Title: GBP2, Serine/arginine (SR)-type shuttling mRNA binding protein GBP2 in Saccharomyces cerevisiae

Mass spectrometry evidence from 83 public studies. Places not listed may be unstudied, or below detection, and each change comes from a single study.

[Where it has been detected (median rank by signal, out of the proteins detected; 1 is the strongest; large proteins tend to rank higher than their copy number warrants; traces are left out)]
- colonies | no. 820 of 2500 (1 study)
- cultured cells | no. 960 of 3300 (69 studies, middle half 770 to 1300)

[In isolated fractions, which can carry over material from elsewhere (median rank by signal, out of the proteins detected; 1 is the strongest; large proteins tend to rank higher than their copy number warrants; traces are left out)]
- cultured cells, chromatin | no. 560 of 4600 (1 study)
- cultured cells, 24,000 g pellet | no. 550 of 3400 (1 study)
- cultured cells, 78,000 g pellet | no. 510 of 2800 (1 study)
- cultured cells, 12,000 g pellet | no. 620 of 3600 (1 study)
- cultured cells, 1,000 g pellet | no. 680 of 3900 (1 study)
- cultured cells, mitochondria | no. 600 of 3000 (1 study)
- cultured cells, nucleus | no. 650 of 3400 (1 study)
- cultured cells, 6,000 g pellet | no. 780 of 4000 (1 study)
- cultured cells, 3,000 g pellet | no. 840 of 3900 (1 study)
- cultured cells, insoluble fraction | no. 790 of 3300 (1 study)
- cultured cells, soluble fraction | no. 750 of 2700 (1 study)

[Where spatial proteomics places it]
- nucleus | yeast cells

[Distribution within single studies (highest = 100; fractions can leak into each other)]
- fractions of cultured cells: whole 100, crude membranes 34, carbonate-washed membranes 30, ER membranes, Rtn1 immunoisolation 12
- fractions of cultured cells: 1,000 g pellet 100, 3,000 g pellet 84, 6,000 g pellet 84, 12,000 g pellet 83, down to cytosol 43

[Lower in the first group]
- wild-type Saccharomyces cerevisiae cells grown in SCD medium | tunicamycin (4 h) vs untreated | 2-fold (n=4)
- wild-type Saccharomyces cerevisiae cells grown in SCD medium | tunicamycin (4 h) vs untreated, in rpn4 deletion cells | 1.6-fold (n=4)
- soluble fraction of Saccharomyces cerevisiae cultures | 46 °C for 10 min vs 25 °C | 11-fold (n=3)
- soluble fraction of Saccharomyces cerevisiae cultures | 46 °C for 30 min vs 25 °C | quantified only in 25 °C (n=3)
- Saccharomyces cerevisiae cells | 42 °C for 60 min vs 25 °C, wild type | 2.2-fold (n=3)
- Saccharomyces cerevisiae cells | 42 °C for 60 min vs 25 °C, Hsf1-depleted Msn2/4-deleted cells | 20-fold (n=3)
- Saccharomyces cerevisiae cells | Hsf1 depletion with Msn2/Msn4 deletion vs wild type, at 42 °C for 60 min | 11-fold (n=3)

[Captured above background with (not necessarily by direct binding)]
- anti-HA pull-downs from Saccharomyces cerevisiae cell lysates | HA-PUB1 WT pull-down vs background control pull-down | 7.7-fold (n=5)
- TAP-tag purifications from Saccharomyces cerevisiae cells vs total protein extract of Saccharomyces cerevisiae cells | Dhh1-TAP pull-down vs total extract | 12-fold (n=3)
- TAP-tag purifications from Saccharomyces cerevisiae cells vs total protein extract of Saccharomyces cerevisiae cells | Lsm1-TAP pull-down vs total extract | 44-fold (n=3)
- TAP-tag purifications from Saccharomyces cerevisiae cells vs total protein extract of Saccharomyces cerevisiae cells | Lsm7-TAP pull-down vs total extract | 30-fold (n=3)
- Saccharomyces cerevisiae eIF2A-TAP strain with catalytic-dead Xrn1 (D206A), grown in YPGlu medium | eIF2A-TAP pull-down vs total lysate input | 11-fold (n=6)
- TAP pull-downs from Saccharomyces cerevisiae BY4741 cells grown in YPD | Prp43-TAP pull-down vs untagged control pull-down | 15-fold (n=4)
- anti-FLAG pull-downs from Saccharomyces cerevisiae cells | FLAG-tagged Jlp2 pull-down vs HA-tagged Jlp2 control | 6.3-fold (n=4)

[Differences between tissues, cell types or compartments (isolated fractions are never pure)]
- high-speed sedimentation fractions of cross-linked lysate of Saccharomyces cerevisiae cells expressing Myc-tagged Tpk3 | pellet vs supernatant fraction, unstressed | 6.9-fold higher (n=3)
- Saccharomyces cerevisiae cells expressing Elo3 bait grown in SCD complete medium | Elo3-isolated ER membranes vs whole cell lysate | 3.4-fold lower (n=3)
- Saccharomyces cerevisiae cells expressing Rtn1 bait grown in SCD complete medium | Rtn1-isolated ER membranes vs whole cell lysate | 3.9-fold lower (n=3)

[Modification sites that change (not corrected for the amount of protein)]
- S13 phosphorylation (P25555): Saccharomyces cerevisiae BY4741 cells | starvation vs exponential growth | 2-fold higher (n=2)
- S24 phosphorylation (P25555): Saccharomyces cerevisiae cells grown in synthetic dextrose complete medium | rapamycin for 1 h vs untreated, in npr1 deletion cells | 1.5-fold lower (n=3)